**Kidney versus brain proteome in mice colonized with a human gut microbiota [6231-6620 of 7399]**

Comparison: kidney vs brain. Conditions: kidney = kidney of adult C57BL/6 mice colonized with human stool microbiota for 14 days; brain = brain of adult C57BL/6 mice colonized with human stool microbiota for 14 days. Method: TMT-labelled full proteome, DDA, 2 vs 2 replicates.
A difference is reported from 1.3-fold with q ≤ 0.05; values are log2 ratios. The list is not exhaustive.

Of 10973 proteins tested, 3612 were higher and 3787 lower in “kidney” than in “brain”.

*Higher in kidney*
gene	log2 fold change	replicates agreeing
Tgoln1	+0.5	2/2
Taf15	+0.5	2/2
Sult1b1	+0.5	2/2
H1-0	+0.5	2/2
Zkscan1	+0.5	2/2
Cldn10	+0.5	2/2
Pamr1	+0.5	2/2
Ccdc137	+0.5	2/2
Atp5mg	+0.5	2/2
Cox5a	+0.5	2/2
Nsdhl	+0.5	2/2
Ccdc186	+0.5	2/2
Klhl14	+0.5	2/2
Sars2	+0.5	2/2
Fam32a	+0.5	2/2
Exosc2	+0.5	2/2
Atp5mf	+0.5	2/2
Sec31a	+0.5	2/2
Suz12	+0.5	2/2
Fbxo7	+0.5	2/2
Ezh1	+0.5	2/2
Ptprm	+0.5	2/2
Cog1	+0.5	2/2
Szrd1	+0.5	2/2
Cmpk1	+0.5	2/2
Fubp3	+0.5	2/2
Katna1	+0.5	2/2
Q9D7E4	+0.5	2/2
Clint1	+0.5	2/2
Pnkd	+0.5	2/2
Tmc6	+0.5	2/2
Nfic	+0.5	2/2
Mphosph6	+0.5	2/2
Ppp1r18	+0.5	2/2
Gcn1	+0.5	2/2
Rps27	+0.5	2/2
Acvrl1	+0.5	2/2
Znf787	+0.5	2/2
Habp2	+0.5	2/2
Uvssa	+0.5	2/2
Tmem243	+0.5	2/2
Thrsp	+0.5	2/2
Arhgap28	+0.5	2/2
Eif3e	+0.5	2/2
Oas3	+0.5	2/2
Pggt1b	+0.5	2/2
Tecr	+0.5	2/2
Trpt1	+0.5	2/2
Bloc1s4	+0.5	2/2
Galnt2	+0.5	2/2
Haus6	+0.5	2/2
Soat2	+0.5	2/2
Dus2	+0.5	2/2
Ippk	+0.5	2/2
Lingo3	+0.5	2/2
Irag1	+0.5	2/2
Emc3	+0.5	2/2
Atp5f1b	+0.5	2/2
Tent4b	+0.5	2/2
Timm13	+0.5	2/2
Aasdhppt	+0.5	2/2
Sec61b	+0.5	2/2
Polk	+0.5	2/2
Clec2d	+0.5	2/2
Guf1	+0.5	2/2
Cdk5rap3	+0.5	2/2
Mtnd1	+0.5	2/2
Slc12a6	+0.5	2/2
Ndufv2	+0.5	2/2
Dhx58	+0.5	2/2
Letmd1	+0.5	2/2
Kif13b	+0.5	2/2
Rgcc	+0.5	2/2
Mrrf	+0.5	2/2
Rps12	+0.5	2/2
Ggt6	+0.5	2/2
Pnpt1	+0.5	2/2
Pdcd11	+0.5	2/2
Ano1	+0.5	2/2
Tyw1	+0.5	2/2
Rin2	+0.5	2/2
Nqo2	+0.5	2/2
Polr1c	+0.5	2/2
Akr1c12	+0.5	2/2
Yae1d1	+0.5	2/2
Gpr107	+0.5	2/2
Gfpt2	+0.5	2/2
Ccnl1	+0.5	2/2
Ints14	+0.5	2/2
Numa1	+0.5	2/2
Nob1	+0.5	2/2
Ndufa7	+0.5	2/2
Soat1	+0.5	2/2
Q149G0	+0.5	2/2
Osbpl8	+0.5	2/2
Zdhhc13	+0.5	2/2
Rtf2	+0.5	2/2
Pex19	+0.5	2/2
Slc7a6os	+0.5	2/2
Nr1h3	+0.5	2/2
Pno1	+0.5	2/2
Rcl1	+0.5	2/2
Fbxo30	+0.5	2/2
Hpdl	+0.5	2/2
Snf8	+0.5	2/2
Dock5	+0.5	2/2
Lgals3bp	+0.5	2/2
Atad1	+0.5	2/2
Krr1	+0.5	2/2
Vps36	+0.5	2/2
Safb2	+0.5	2/2
Sco2	+0.5	2/2
Trappc6a	+0.5	2/2
Eif3a	+0.5	2/2
Lsp1	+0.5	2/2
Shb	+0.5	2/2
Sdc1	+0.5	2/2
Steap4	+0.5	2/2
Pomt1	+0.5	2/2
Itpr3	+0.5	2/2
Dnttip2	+0.5	2/2
Hsd17b13	+0.5	2/2
Eef1e1	+0.5	2/2
Nkapd1	+0.5	2/2
Zbtb1	+0.5	2/2
Bbx	+0.5	2/2
Arhgap10	+0.5	2/2
Sema4g	+0.5	2/2
Sec23ip	+0.5	2/2
Utp23	+0.5	2/2
Ldb3	+0.5	2/2
Sdf2	+0.5	2/2
Eif2s2	+0.5	2/2
Arid5b	+0.5	2/2
Gns	+0.5	2/2
Usp36	+0.5	2/2
Psap	+0.5	2/2
Cebpz	+0.5	2/2
Tkt	+0.5	2/2
Snx3	+0.5	2/2
Nkiras2	+0.5	2/2
Chd1	+0.5	2/2
Hpn	+0.5	2/2
Ralgapa2	+0.5	2/2
Cd302	+0.5	2/2
Ganc	+0.5	2/2
Mospd2	+0.5	2/2
Nelfcd	+0.5	2/2
Rit1	+0.5	2/2
Robo4	+0.5	2/2
Gm56451	+0.5	2/2
Srp54	+0.5	2/2
Mrpl14	+0.5	2/2
Pomt2	+0.5	2/2
Egfr	+0.5	2/2
Zfp623	+0.5	2/2
Utp3	+0.5	2/2
Gpld1	+0.5	2/2
Aars2	+0.5	2/2
Tns3	+0.5	2/2
Rfc3	+0.5	2/2
Nsun5	+0.5	2/2
Vwf	+0.5	2/2
Pnliprp2	+0.5	2/2
Kat2b	+0.5	2/2
Lin37	+0.5	2/2
Usp3	+0.5	2/2
Celsr1	+0.5	2/2
Rfk	+0.5	2/2
Fcsk	+0.5	2/2
Bysl	+0.5	2/2
Eif4e3	+0.5	2/2
Hmgxb3	+0.5	2/2
Zfp869	+0.5	2/2
Ssbp1	+0.5	2/2
Casz1	+0.5	2/2
Nectin2	+0.5	2/2
Rcor1	+0.5	2/2
Upf1	+0.5	2/2
Cep20	+0.5	2/2
Npepl1	+0.5	2/2
Eea1	+0.5	2/2
Atp5f1a	+0.5	2/2
Mtf2	+0.5	2/2
Sipa1	+0.5	2/2
Prap1	+0.5	2/2
Eif3g	+0.5	2/2
Slc4a4	+0.5	2/2
Atp8b1	+0.5	2/2
Dut	+0.5	2/2
Txnrd2	+0.5	2/2
Saraf	+0.5	2/2
Rab5c	+0.5	2/2
Cog8	+0.5	2/2
Mcpt4	+0.5	2/2

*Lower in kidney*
gene	log2 fold change	replicates agreeing
Ggcx	-0.6	2/2
Cab39	-0.6	2/2
Safb	-0.6	2/2
Kcnj12	-0.6	2/2
Smc5	-0.6	2/2
Snx11	-0.6	2/2
Csmd1	-0.6	2/2
Mib2	-0.6	2/2
Tasp1	-0.6	2/2
Apoe	-0.6	2/2
Dmtn	-0.6	2/2
Shisa4	-0.6	2/2
Rwdd1	-0.6	2/2
Tbkbp1	-0.6	2/2
Dctn3	-0.6	2/2
Prag1	-0.6	2/2
Sema6b	-0.6	2/2
Npas2	-0.6	2/2
Wdcp	-0.6	2/2
Ugt8	-0.6	2/2
Map4k3	-0.6	2/2
Ap1ar	-0.6	2/2
Abcc5	-0.6	2/2
Dcun1d4	-0.6	2/2
Cdc42	-0.6	2/2
Xpo5	-0.6	2/2
Ppa1	-0.6	2/2
Wdr45	-0.6	2/2
Ctnnb1	-0.6	2/2
Dync1li1	-0.6	2/2
Tbcc	-0.6	2/2
Unc13b	-0.6	2/2
Smpd1	-0.6	2/2
Spire2	-0.6	2/2
Crip2	-0.6	2/2
Tk2	-0.6	2/2
Vps37c	-0.6	2/2
Q922M7	-0.6	2/2
Rbp1	-0.6	2/2
Clec4f	-0.6	2/2
Tmem68	-0.6	2/2
Wwp2	-0.6	2/2
Luzp1	-0.6	2/2
Hsp90aa1	-0.6	2/2
Tmem63a	-0.6	2/2
Lzts3	-0.6	2/2
Dennd11	-0.6	2/2
Me3	-0.6	2/2
Abhd16a	-0.6	2/2
Tcf20	-0.6	2/2
Ccn2	-0.6	2/2
Chsy3	-0.6	2/2
Bcl2l2	-0.6	2/2
Hnrnpa0	-0.6	2/2
Vat1	-0.6	2/2
Rragd	-0.6	2/2
Nutf2	-0.6	2/2
Akt1s1	-0.6	2/2
Atf7ip	-0.6	2/2
Ilf3	-0.6	2/2
Tsg101	-0.6	2/2
Kpna3	-0.6	2/2
Nol8	-0.6	2/2
Pcgf2	-0.6	2/2
Dvl1	-0.6	2/2
Prkg1	-0.6	2/2
Gaa	-0.6	2/2
Q8BGC1	-0.6	2/2
Tlk2	-0.6	2/2
Mapk7	-0.6	2/2
Srebf2	-0.6	2/2
Tubgcp6	-0.6	2/2
Tnpo3	-0.6	2/2
Dnaja4	-0.6	2/2
Znf148	-0.6	2/2
Map3k6	-0.6	2/2
Hnrnph3	-0.6	2/2
Sppl2b	-0.6	2/2
Cul5	-0.6	2/2
Mon1b	-0.6	2/2
Bbs5	-0.6	2/2
Ube3a	-0.6	2/2
Sash1	-0.6	2/2
Hnrnph1	-0.6	2/2
Ncor2	-0.6	2/2
Wdfy1	-0.6	2/2
Arhgef25	-0.6	2/2
Paip1	-0.6	2/2
Lig4	-0.6	2/2
Ptprj	-0.6	2/2
Inafm2	-0.6	2/2
Riox1	-0.6	2/2
Kiaa0319l	-0.6	2/2
Drg2	-0.6	2/2
Nedd8	-0.6	2/2
Kptn	-0.6	2/2
Wwc1	-0.6	2/2
Pptc7	-0.6	2/2
Dnaaf2	-0.6	2/2
Hp1bp3	-0.6	2/2
Tefm	-0.6	2/2
Yars1	-0.6	2/2
Alkbh6	-0.6	2/2
Aig1	-0.6	2/2
Bloc1s2	-0.6	2/2
Fcgr1	-0.6	2/2
Kcnj11	-0.6	2/2
Ubl7	-0.6	2/2
Trappc6b	-0.6	2/2
Gls2	-0.6	2/2
Endou	-0.6	2/2
Map4k2	-0.6	2/2
Dpp8	-0.6	2/2
Htt	-0.6	2/2
Nedd4l	-0.6	2/2
Hnrnpll	-0.6	2/2
Ppih	-0.6	2/2
Pfdn5	-0.6	2/2
Rad23b	-0.6	2/2
Cops8	-0.6	2/2
Radil	-0.5	2/2
Bbs7	-0.5	2/2
Pdpr	-0.5	2/2
Ppig	-0.5	2/2
Rnps1	-0.5	2/2
Satb1	-0.5	2/2
Atn1	-0.5	2/2
Pfdn4	-0.5	2/2
Tbc1d7	-0.5	2/2
Amn1	-0.5	2/2
Lin7c	-0.5	2/2
Cse1l	-0.5	2/2
Sulf2	-0.5	2/2
Dnaja2	-0.5	2/2
Stra6l	-0.5	2/2
Cul7	-0.5	2/2
Abat	-0.5	2/2
Stim2	-0.5	2/2
Zeb2	-0.5	2/2
Hspa8	-0.5	2/2
Tnk2	-0.5	2/2
Tmem201	-0.5	2/2
Tbc1d17	-0.5	2/2
Trappc3	-0.5	2/2
Antxr1	-0.5	2/2
Znf579	-0.5	2/2
Jund	-0.5	2/2
Etnppl	-0.5	2/2
Mapre1	-0.5	2/2
Carm1	-0.5	2/2
Prr12	-0.5	2/2
Ag2	-0.5	2/2
Vps51	-0.5	2/2
Klhdc2	-0.5	2/2
Ccdc120	-0.5	2/2
Rmc1	-0.5	2/2
Ulk3	-0.5	2/2
Itpa	-0.5	2/2
Lztfl1	-0.5	2/2
Myh1	-0.5	2/2
Otud6b	-0.5	2/2
Xpo1	-0.5	2/2
Ptpn2	-0.5	2/2
Hnrnpl	-0.5	2/2
Ifnar1	-0.5	2/2
Ago1	-0.5	2/2
Lpin2	-0.5	2/2
Kif26b	-0.5	2/2
Gnb4	-0.5	2/2
Fkrp	-0.5	2/2
Tmem178a	-0.5	2/2
Dffa	-0.5	2/2
Idh3a	-0.5	2/2
Mob3a	-0.5	2/2
Vhl	-0.5	2/2
Ep400	-0.5	2/2
Irs2	-0.5	2/2
Trappc1	-0.5	2/2
Luc7l	-0.5	2/2
Ogfr	-0.5	2/2
Prep	-0.5	2/2
Slc45a4	-0.5	2/2
Fbxw7	-0.5	2/2
Srrm2	-0.5	2/2
Gpr155	-0.5	2/2
Gnl3l	-0.5	2/2
Asb6	-0.5	2/2
Rab36	-0.5	2/2
Rbck1	-0.5	2/2
Clcn3	-0.5	2/2
Ampd3	-0.5	2/2
Cpd	-0.5	2/2
Cops7a	-0.5	2/2
Hopx	-0.5	2/2
Cnot7	-0.5	2/2